Wdr54 – WD repeat domain 54, Rattus norvegicus

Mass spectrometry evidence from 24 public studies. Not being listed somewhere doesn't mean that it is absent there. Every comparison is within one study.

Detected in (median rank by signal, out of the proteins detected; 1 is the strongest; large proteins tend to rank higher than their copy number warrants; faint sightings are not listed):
spermatids: rank 52 of 4200 (1 study)
spermatocytes: rank 60 of 4300 (1 study)
Sertoli cells: rank 390 of 4400 (1 study)
testis: rank 660 of 4400 (2 studies, 520 to 790)
ependymal cells: rank 540 of 1100 (1 study)
PC12 cells: rank 1100 of 3900 (1 study)
medial amygdala: rank 1600 of 4500 (1 study)
brain: rank 2500 of 6100 (2 studies, 2400 to 2600)
spinal cord: rank 2600 of 6200 (3 studies, 2500 to 4500)
neurointermediate lobe of pituitary: rank 2900 of 7400 (2 studies, 2600 to 3100)
cerebral cortex: rank 2100 of 3900 (1 study)
frontal cortex: rank 2600 of 5800 (2 studies)
hippocampus: rank 2600 of 4800 (5 studies, 2200 to 4400)
trigeminal ganglion: rank 2700 of 4800 (1 study)
INS-1E cells: rank 4700 of 10000 (1 study)
heart primordium: rank 4800 of 7200 (1 study)

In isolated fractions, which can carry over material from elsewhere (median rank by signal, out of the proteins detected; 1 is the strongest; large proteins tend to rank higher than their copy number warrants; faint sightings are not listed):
INS-1E cells, cytoplasm: rank 1900 of 6800 (1 study)

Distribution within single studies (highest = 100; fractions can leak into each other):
testis 100, lung 4, kidney 3
fractions of INS-1E cells: cytoplasm 100, whole 23, nucleus 4, membranes 2

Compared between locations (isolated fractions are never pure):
Rattus norvegicus INS-1E cells; cytoplasm vs total lysate: 3-fold higher (n=3)
Rattus norvegicus INS-1E cells; membrane fraction vs total lysate: 14-fold lower (n=3)
Rattus norvegicus INS-1E cells; nucleus vs total lysate: 7-fold lower (n=3)
Rattus norvegicus; testis vs kidney: 30-fold higher (n=4)